Homo sapiens NHLRC1 (E3 ubiquitin-protein ligase NHLRC1)

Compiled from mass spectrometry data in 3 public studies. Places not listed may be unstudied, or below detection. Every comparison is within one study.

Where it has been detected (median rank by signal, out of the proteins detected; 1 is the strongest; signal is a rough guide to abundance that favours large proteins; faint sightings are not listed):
articular chondrocytes	#4200 of 7200 (1 study)

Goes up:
human Huh7 hepatoma cells; 1 mM FAC with copper vs untreated: 1.6-fold (n=4)
human Huh7 hepatoma cells; 10 mM FAC with copper vs untreated: 2-fold (n=4)
human MDA-MB-231 triple-negative breast cancer cells; cisplatin-resistant vs cisplatin-sensitive: 1.7-fold (n=3)